Kbtbd4, Kelch repeat and BTB domain-containing protein 4 in Mus musculus [Q8R179]

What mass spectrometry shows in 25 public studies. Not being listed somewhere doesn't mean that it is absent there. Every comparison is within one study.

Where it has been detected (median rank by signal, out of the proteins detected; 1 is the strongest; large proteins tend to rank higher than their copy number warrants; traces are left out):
- Hepa 1-6 cells [#2200 of 7800 (1 study)]
- retina [#3300 of 7300 (1 study)]
- thoracic aorta [#3500 of 7900 (1 study)]
- CD8+ T cells [#3600 of 7200 (2 studies, 2100 to 5100)]
- neocortex [#3200 of 5100 (1 study)]
- B cells [#4100 of 7500 (1 study)]
- IMG microglial cells [#4500 of 7700 (2 studies, 4100 to 5000)]
- brain [#4900 of 8800 (2 studies, 4400 to 5500)]
- lymph node T cells [#4500 of 7000 (1 study)]
- neuroblastoma tumor [#5000 of 8200 (2 studies, 4200 to 5900)]
- embryo head [#4800 of 7400 (1 study)]
- somites [#5300 of 7800 (1 study)]
- T cells [#5200 of 7400 (1 study)]
- thymus [#5500 of 8000 (1 study)]
- primary neurons [#5900 of 9200 (1 study)]
- BV-2 cells [#5600 of 8100 (1 study)]
- kidney [#7100 of 11000 (1 study)]
- liver [#7200 of 11000 (1 study)]

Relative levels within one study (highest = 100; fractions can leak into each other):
- fractions of neural stem cells: cytosol 100, whole 43, nucleus 11

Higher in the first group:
- mouse embryonic fibroblast (MEF) cells | osmotic stress (sucrose 450 mosm/L, 24 h) vs control medium, both Bpgm knockdown | 2.4x (n=5)

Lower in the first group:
- primary CD4+ T cells from mice transduced with an empty vector | CD3/CD28 activation for 48 h vs non-stimulated, empty vector | 1.7x (n=4)
- mouse MBEC4 brain microvascular endothelial cells | low arginine vs normal arginine medium, both with GCN2iB | 1.6x (n=3)
- neural retina of mice at postnatal day 18 | rd10 (vehicle-treated) vs normal C57BL/6J | 1.6x (n=4)

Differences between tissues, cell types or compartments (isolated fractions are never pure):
- mouse neural stem cells | nucleus vs whole cell input | 3.7x lower (n=4)
- mouse neural stem cells | nucleus vs cytosol | 9.1x lower (n=4)